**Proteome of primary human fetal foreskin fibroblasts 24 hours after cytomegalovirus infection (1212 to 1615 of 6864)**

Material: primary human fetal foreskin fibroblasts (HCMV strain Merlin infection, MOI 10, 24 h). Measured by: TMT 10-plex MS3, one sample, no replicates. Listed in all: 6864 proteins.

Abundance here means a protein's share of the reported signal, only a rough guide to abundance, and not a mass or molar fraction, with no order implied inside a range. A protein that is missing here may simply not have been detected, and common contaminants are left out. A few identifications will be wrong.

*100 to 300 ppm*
- ACAD11
- ACADM
- ACOX1
- ACSL1
- ACTR3
- ADGRG1
- ADNP
- AKAP13
- ALDH4A1
- ALG2
- ALG5
- ANKHD1
- ANKLE2
- ANO6
- ANP32A
- APPL2
- ARF1
- ARID1B
- ARMC8
- ARMCX3
- ARMT1
- ARSB
- ATP1A3
- ATP2A3
- ATP2B1
- ATP5PF
- ATP6V1B2
- ATP6V1D
- ATP6V1E1
- ATXN2
- BAG2
- BASP1
- BNIP1
- BPTF
- BRD2
- C19orf53
- CACNA2D1
- CAD
- CAPN2
- CDC40
- CDC42
- CDC42BPB
- CDH11
- CDK5RAP2
- CDK5RAP3
- CELF1
- CEMIP
- CEP170
- CERCAM
- CHERP
- CHID1
- CISD1
- CLIC1
- CLIC4
- CLPB
- CLPX
- CLUH
- CMAS
- CNN3
- COG6
- COL18A1
- COL5A1
- COPG2
- COPS5
- CPSF6
- CPSF7
- CRAT
- CREBBP
- CRYZ
- CSTF1
- CSTF2T
- CTCF
- CTDP1
- CUL2
- CUL4A
- CWC22
- CYFIP2
- DAP
- DAP3
- DARS2
- DBT
- DCAF13
- DCPS
- DDAH1
- DDX10
- DDX39A
- DDX50
- DHX16
- DICER1
- DIMT1
- DNAJB1
- DNAJB11
- DNAJC7
- DNM1L
- DPP3
- DPYSL2
- DPYSL3
- DTYMK
- ECH1
- EEFSEC
- EHHADH
- EIF4E
- EIF5A
- ELOA
- EMC1
- EMC7
- EMILIN1
- EOGT
- EPHX1
- EPS15L1
- ERAP2
- ERC1
- ERLEC1
- ERP29
- FARSA
- FASTKD2
- FASTKD5
- FAU
- FBLN2
- FERMT2
- FHL1
- FKBP5
- FNDC3B
- FYTTD1
- GALNT7
- GAR1
- GART
- GBF1
- GEMIN4
- GET3
- GGH
- GIT2
- GNB2
- GNPAT
- GOLGA1
- GOLIM4
- GOLM2
- GOPC
- GPX7
- GRB2
- GSTK1
- GTF2B
- GTF2F1
- GTF2F2
- HADH
- HARS1
- HBS1L
- HELI from Human cytomegalovirus
- HGS
- HIBADH
- HIBCH
- HIP1R
- HK2
- HMGA2
- HMGB2
- HMGB3
- HNRNPA0
- HNRNPH3
- HNRNPLL
- HPCAL1
- HSD17B11
- ILKAP
- ILVBL
- IMP4
- INF2
- ITPR2
- ITSN1
- KDM1A
- KDM5A
- KIDINS220
- KIFBP
- KIFC1
- KLC1
- KPNA2
- KPNA3
- LAP3
- LARS2
- LEMD3
- LIG3
- LIG4
- LLPH
- LOXL2
- LRRC47
- LRRC8C
- LSS
- LUC7L
- LUC7L3
- LUM
- MAGED2
- MAN1B1
- MAPKAPK2
- ME2
- MED1
- MED12
- MED14
- MIA2
- MKLN1
- MMUT
- MOXD1
- MPHOSPH10
- MRE11
- MRPL27
- MRPL39
- MRPL44
- MRPL45
- MRPS15
- MRPS24
- MRPS30
- MRPS31
- MRPS5
- MTA1
- MTHFD1
- MX2
- MYO1D
- NAB2
- NCBP3
- NCEH1
- NCLN
- NDUFA10
- NDUFA9
- NDUFAF2
- NDUFS2
- NDUFS3
- NDUFV2
- NELFB
- NEMF
- NFXL1
- NID2
- NIPBL
- NKRF
- NMD3
- NOC2L
- NOL8
- NOP16
- NPC1
- NQO1
- NRP1
- NSA2
- NUDC
- NUDT21
- NXF1
- OLA1
- OSBPL8
- P3H3
- P3H4
- PALLD
- PDGFRB
- PDHX
- PDXDC1
- PFKM
- PGAM1
- PGD
- PHGDH
- PHLDB1
- PI4K2A
- PICALM
- PIK3C2A
- PLBD2
- PLD3
- PLIN3
- PLRG1
- PLXNB2
- PMPCA
- POGLUT1
- POLR3A
- POLR3C
- PPA1
- PPFIBP1
- PPIC
- PPIF
- PPIL4
- PPP1CA
- PPP2R1A
- PPP2R2A
- PPP4R2
- PPP4R3A
- PRMT5
- PSMA2
- PSMA3
- PSMA6
- PSMB3
- PSMB5
- PSMD4
- PSME3IP1
- PTCD3
- PTGS2
- PTMS
- PTPA
- PTPN23
- PYCR1
- QKI
- RAB11FIP5
- RAB34
- RAB35
- RAB5C
- RAC1
- RAD21
- RAD23B
- RANBP3
- RAP1B
- RB1CC1
- RBBP5
- RBM22
- RBM3
- RCC1
- RCL1
- RDX
- RFC1
- RNPEP
- RPAP3
- RPL36
- RPRD2
- RPS20
- RPS21
- RPS26
- RPS5
- RRAS
- RRP1
- RRS1
- RTN4
- SAMM50
- SARNP
- SBDS
- SBNO1
- SCCPDH
- SCRIB
- SCYL1
- SEC13
- SEL1L
- SEPTIN11
- SGPL1
- SKIC3
- SKP1
- SLC25A12
- SLC25A13
- SLC25A6
- SLC4A1AP
- SLFN11
- SLMAP
- SMARCA2
- SMC4
- SMPD4
- SNX9
- SOD1
- SPTBN4
- SPTLC1
- SRP9
- SRSF5
- SRSF7
- ST7
- STT3A
- STT3B
- SUCLG1
- SUGP1
- SUN2
- SURF6
- SWAP70
- TACC1
- TAGLN2
- TARS1
- TASOR
- TAX1BP1
- TBRG4
- TDRD7
- TEX10
- TFAM
- TGOLN2
- THOC5
- TICAM2
- TMED9
- TMPO
- TNS3
- TOMM40
- TOR1A
- TOR1AIP2
- TRAPPC8
- TRIOBP
- TRMT5
- TRMT6
- TWF1
- U2AF2
- UBAP2L
- UBE2I
- UBXN4
- UL29 from Human cytomegalovirus
- UTP4
- VAPB
- VAT1
- VIRMA
- WASHC2A
- WDHD1
- WDR46
- WDR75
- XPO5
- YARS2
- YBX1
- YTHDC1
- YTHDF3
- YWHAZ
- YY1
- ZC3H7A
- ZMPSTE24
- ZMYND8
- ZNF800